BAG2 BAG cochaperone 2, Sus scrofa [A0A287AV76]

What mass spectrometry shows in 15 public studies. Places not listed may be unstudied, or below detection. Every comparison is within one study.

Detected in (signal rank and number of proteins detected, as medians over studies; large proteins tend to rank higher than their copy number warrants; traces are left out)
- left ventricle | #1000 of 5000 (1 study)
- right ventricle | #1200 of 5000 (1 study)
- left atrium | #1300 of 5200 (1 study)
- IPEC-J2 cells (Sus scrofa with Salmonella enterica) | #820 of 2100 (1 study)
- heart left ventricle | #1100 of 3500 (1 study)
- right atrium | #1500 of 5200 (1 study)
- IPEC-J2 cells | #960 of 2000 (1 study)
- skeletal muscle | #1200 of 3000 (1 study)
- granulosa cells | #1400 of 3700 (2 studies, 750 to 2100)
- heart | #860 of 1400 (1 study)
- sperm | #1000 of 1800 (1 study)
- sperm | #1100 of 1700 (1 study)
- longissimus dorsi muscle | #2000 of 5100 (1 study)
- anterior pituitary cells | #2300 of 6400 (1 study)
- pancreatic ductal organoids | #3200 of 8300 (1 study)
- lung | #3400 of 6100 (1 study)
- endometrium | #3600 of 5100 (1 study)
- pancreas | #4100 of 6000 (1 study)